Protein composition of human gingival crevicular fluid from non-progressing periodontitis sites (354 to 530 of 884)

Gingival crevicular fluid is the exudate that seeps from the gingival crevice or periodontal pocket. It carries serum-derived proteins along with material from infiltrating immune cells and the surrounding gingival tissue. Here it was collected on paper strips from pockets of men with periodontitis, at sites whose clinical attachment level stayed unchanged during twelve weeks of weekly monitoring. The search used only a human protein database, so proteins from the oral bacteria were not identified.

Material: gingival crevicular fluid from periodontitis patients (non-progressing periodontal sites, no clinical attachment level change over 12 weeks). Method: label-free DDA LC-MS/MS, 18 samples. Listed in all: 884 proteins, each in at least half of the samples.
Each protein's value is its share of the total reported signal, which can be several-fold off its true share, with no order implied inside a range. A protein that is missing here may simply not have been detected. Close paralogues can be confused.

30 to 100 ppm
ADK
ADSS2
AGT
AHCY
AIMP1
ALAD
ALDH1A1
ALDH3A1
ANK1
ANP32B
ANXA11
ANXA4
ANXA7
AP1B1
AP2B1
APCS
APEH
APEX1
APOE
APOM
ARHGAP25
ASS1
ATIC
ATP5F1B
B2M
BANF1
BLVRA
C1QA
C1QB
C4B
C8B
C9
CANX
CAST
CCT8
CDC42
CDH1
CFHR1
CFHR2
CLEC3B
CMPK1
CNN2
CORO7
CST2
CST3
CTSB
CTSC
CTSZ
CYBB
CYRIB
DMBT1
EIF5A
ERO1A
ERP29
ERP44
F13B
FABP4
FBLN1
FCGR3A
FCN3
FLNB
GANAB
GCA
GCLC
GDI1
GGH
GLO1
GLOD4
GLUD1
GMFG
GNAI2
GPX1
GPX3
GRB2
H2AC21
HBG1
HEBP2
HEXB
HNRNPD
HNRNPK
HNRNPR
HPRT1
HSPA4
HSPE1
IGHV1-2
IGHV1-69
IGHV3-49
IGHV3-74
IGHV3OR16-12
IGHV4-34
IGKV1-12
IGKV1-17
IGKV1-9
IGKV3D-15
IGLV2-8
IL36G
ITGAM
ITGB2
ITIH3
KLK13
LASP1
LGALS3
LGALS3BP
LGALS7
LMNA
LMNB2
LSM2
LSM3
MGAM
MTAP
MZB1
NCF1
NCF2
NCF4
NPM1
NQO2
OLFM4
OSTF1
PABPC1
PACSIN2
PADI4
PCBP1
PDLIM7
PDXK
PGLS
PLS1
PPA1
PRDX3
PRKAR1A
PRKCSH
PSMA2
PSMA4
PSMB2
PSMB4
PSMB6
PSMB9
PSME1
PSME2
PTGES3
PTPA
QDPR
QSOX1
RAB21
RAB2A
RAB5C
RAN
RPL12
RPL7A
RPLP2
S100A7
SAA4
SELENBP1
SELL
SERPINA3
SERPINB1
SERPINB10
SERPIND1
SERPINF1
SIRPA
SOD2
SPRR1A
SPTAN1
SPTB
SPTBN1
SRP9
ST13
STMN1
TCN1
TGFBI
TPM1
TUBA1C
TUBB
TXNRD1
UBE2N
USP15
WARS1
ZG16B